== CHLRE_09g392500v5 (BAR domain-containing protein) in Chlamydomonas reinhardtii ==

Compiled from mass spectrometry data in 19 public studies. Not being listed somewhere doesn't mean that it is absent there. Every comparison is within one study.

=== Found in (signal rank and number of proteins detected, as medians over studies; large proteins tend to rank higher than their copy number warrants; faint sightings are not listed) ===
cultured cells | rank 970 of 2600 (18 studies, middle half 790 to 1200)

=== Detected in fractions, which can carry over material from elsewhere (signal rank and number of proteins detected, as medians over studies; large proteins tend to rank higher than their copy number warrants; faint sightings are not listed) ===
cultured cells, extracellular vesicles | rank 180 of 1400 (1 study)

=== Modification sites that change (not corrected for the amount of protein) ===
T289 phosphorylation (CHLRE_09g392500v5): high light for 24 h vs normal light, in Chlamydomonas reinhardtii cells grown photoautotrophically in TP medium (strains CC-124, CC-125 and CC-4375 IFT46::YFP): 3.4× lower (n=12)